**Alpha-galactosidase (LOC107915254) in Gossypium hirsutum [A0A1U8KGR6]**

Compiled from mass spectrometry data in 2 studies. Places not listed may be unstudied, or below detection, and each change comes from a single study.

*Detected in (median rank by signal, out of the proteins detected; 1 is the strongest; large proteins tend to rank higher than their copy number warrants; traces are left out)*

mature pollen; rank 410 of 4400 (1 study)
pollen, binucleate microspore stage; rank 580 of 4500 (1 study)
pollen; rank 480 of 810 (1 study)
pollen, uninucleate microspore stage; rank 2900 of 4400 (1 study)